Title: Daphnia magna EOG090X0NFO (Small nuclear ribonucleoprotein Sm D3)

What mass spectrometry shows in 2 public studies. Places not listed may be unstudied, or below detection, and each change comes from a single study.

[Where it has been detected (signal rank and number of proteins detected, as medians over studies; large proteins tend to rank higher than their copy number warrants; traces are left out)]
- gut: rank 670 of 5000 (1 study)
- whole body: rank 890 of 4400 (1 study)
- whole organism: rank 770 of 2300 (1 study)